== Lck, Proto-oncogene tyrosine-protein kinase LCK, Mus musculus ==

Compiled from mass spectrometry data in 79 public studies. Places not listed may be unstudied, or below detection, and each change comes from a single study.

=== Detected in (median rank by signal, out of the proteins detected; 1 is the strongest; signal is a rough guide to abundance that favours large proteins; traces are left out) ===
* spleen T cells [#320 of 3300 (1 study)]
* naive CD4+ T cells [#340 of 3500 (4 studies, 270 to 510)]
* naive CD8+ T cells [#430 of 4700 (2 studies, 360 to 510)]
* CD4+ T cells [#520 of 6100 (9 studies, middle half 480 to 590)]
* cytotoxic T cells [#690 of 6600 (5 studies, 390 to 810)]
* CD8+ T cells [#690 of 6100 (14 studies, middle half 460 to 1200)]
* T-cell blasts [#680 of 4100 (1 study)]
* induced regulatory T cells [#690 of 3800 (1 study)]
* lymph node T cells [#1000 of 7000 (1 study)]
* natural killer cells [#870 of 4600 (1 study)]
* splenic CD4+ T cells [#530 of 1700 (1 study)]
* Th2 cells [#1100 of 7200 (2 studies, 520 to 1700)]
* activated splenocytes [#990 of 5000 (1 study)]
* T cells [#1000 of 5100 (4 studies, 470 to 1300)]
* thymus [#1300 of 7800 (3 studies, 430 to 2000)]
* activated T cells [#730 of 2300 (1 study)]
* activated CD4+ T cells [#1100 of 4600 (2 studies)]
* marginal zone B cells [#1900 of 4900 (1 study)]
* splenic marginal zone B cells [#1900 of 4900 (1 study)]
* B cells [#2200 of 6000 (3 studies, 1100 to 3300)]
* spleen [#2400 of 5700 (10 studies, middle half 1600 to 2900)]
* γδT17 cells [#2500 of 6100 (1 study)]
* Th17 cells [#2400 of 4600 (2 studies, 600 to 4200)]
* NIH-3T3 cells [#2800 of 5700 (1 study)]
* lung [#5300 of 7900 (1 study)]

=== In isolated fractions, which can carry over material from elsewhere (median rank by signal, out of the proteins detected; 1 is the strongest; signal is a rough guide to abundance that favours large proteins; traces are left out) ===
* cytotoxic T cells, extracellular vesicles [#42 of 1100 (2 studies, 35 to 49)]
* T-cell blasts, T-cell immunological synaptosomes [#88 of 3300 (1 study)]
* induced regulatory T cells, cell surface [#83 of 2400 (1 study)]
* T cells, extracellular vesicles [#87 of 620 (1 study)]
* T-cell blasts, exosomes [#260 of 3100 (1 study)]
* spleen, integral membranes [#480 of 2200 (1 study)]
* bone marrow, membranes [#2400 of 8500 (1 study)]

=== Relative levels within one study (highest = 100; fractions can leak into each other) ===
* thymus 100, spleen 37

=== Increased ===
* B cells purified from lymph nodes of adult C57BL/6 mice | anti-CD40 + IL-4 (40 h) vs naive | 1.5-fold (n=3)
* B cells purified from lymph nodes of adult C57BL/6 mice | anti-IgM (40 h) vs naive | 2.2-fold (n=3)
* B cells purified from lymph nodes of adult C57BL/6 mice | anti-IgM + anti-CD40 (40 h) vs naive | 1.7-fold (n=3)
* B cells purified from lymph nodes of adult C57BL/6 mice | anti-IgM + anti-CD40 + IL-4 (40 h) vs naive | 2.4-fold (n=3)
* B cells purified from lymph nodes of adult C57BL/6 mice | anti-IgM + IL-4 (40 h) vs naive | 3.6-fold (n=3)
* tibial bone marrow of adult male C57BL/6JCrl mice | adenine-induced chronic kidney disease vs control diet, both vehicle-treated | 1.5-fold (n=5)
* decellularized extracellular matrix of colon from mice | DSS colitis day 10 vs healthy | 2.1-fold (n=5)
* decellularized extracellular matrix of colon from mice | DSS colitis day 80 vs healthy | 2.2-fold (n=5)
* spleen of C57BL/6J mice | 4 weeks vs 1 week of age | 4.8-fold (n=10)

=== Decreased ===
* primary B cells from mouse lymph nodes | MYCi361 vs untreated, both activated | 1.6-fold (n=3)
* splenic CD23+ B cells from mice, purified and stimulated in vitro | TLR9 ligand added vs none, in wild-type B cells stimulated with anti-IgM and anti-CD40 | 2.4-fold (n=4)
* splenic CD23+ B cells from mice, purified and stimulated in vitro | TLR9 ligand added vs none, in Rock1 knockout B cells stimulated with anti-IgM and anti-CD40 | 2-fold (n=4)
* primary CD4+ T cells from mice transduced with an empty vector | CD3/CD28 activation for 48 h vs non-stimulated, empty vector | 1.9-fold (n=4)
* CD8+ T cells from wild-type mice | CD3/CD28 stimulation for 48 h vs not stimulated, Foxk1 knockout | 2-fold (n=4)
* CD11b-positive microglia isolated from cerebrum of mice | APP NL-G-F knock-in vs wild type, 12 months old | 3.3-fold (n=3)
* mouse RAW264.7 macrophage cell line | IFN-γ and LPS (24 h) vs untreated | 5.7-fold (n=3, technical repeats)
* thymus of mice | Lck knockout vs wild type | 4.6-fold (n=3)

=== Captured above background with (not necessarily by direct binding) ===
* Strep-Tactin pull-downs from short-term expanded primary CD4+ T cells of mice | CD5-OST pull-down vs wild-type control pull-down, not stimulated | 4.1-fold (n=3)
* Strep-Tactin pull-downs from primary CD4+ T cells of mice | CD2-OST pull-down vs untagged wild-type control, non-stimulated | 3.1-fold (n=3)

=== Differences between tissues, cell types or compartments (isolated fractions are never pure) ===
* Mus musculus T-cell blasts | TIS vs parental cell lysate | 16-fold higher (n=3)
* Mus musculus T-cell blasts | exosomes vs parental cell lysate | 6.9-fold higher (n=3)
* Mus musculus T-cell blasts | TIS vs parental cell lysate | 19-fold higher (n=3)
* Mus musculus T-cell blasts | exosomes vs parental cell lysate | 14-fold higher (n=3)
* Mus musculus | thymus vs spleen | 2.4-fold higher (n=3)

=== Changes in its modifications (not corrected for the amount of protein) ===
* Y394 phosphorylation (P06240): short-term expanded primary CD4+ T cells from mouse lymph nodes and spleen | TCR stimulation (120 s) vs unstimulated | 1.7-fold higher (n=3)